Title: Arginyl-glycine

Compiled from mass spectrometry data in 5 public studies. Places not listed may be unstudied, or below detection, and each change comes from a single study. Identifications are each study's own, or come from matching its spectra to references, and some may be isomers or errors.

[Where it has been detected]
jejunum lumen (Homo sapiens)	1 study
A549 cells (Homo sapiens)	1 study
A549 cells (Homo sapiens with Rickettsia parkeri)	1 study
urine (Homo sapiens)	1 study
blood plasma (Mus musculus)	1 study
small intestine lumen (microbial community with Homo sapiens)	1 study
stool (microbial community with Homo sapiens)	1 study